== AARS1 Alanine--tRNA ligase, Felis catus [A0ABI7WAV0] ==

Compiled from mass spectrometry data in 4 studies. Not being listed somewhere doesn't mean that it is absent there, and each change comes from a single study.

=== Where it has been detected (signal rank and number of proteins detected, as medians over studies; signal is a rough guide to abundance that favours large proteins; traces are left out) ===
brain; no. 160 of 1300 (1 study)
renal cortex; no. 370 of 2600 (1 study)
renal medulla; no. 500 of 2400 (1 study)
connective tissue; no. 470 of 1800 (1 study)
oocytes; no. 1400 of 3200 (1 study)
skeletal muscle; no. 1400 of 2100 (1 study)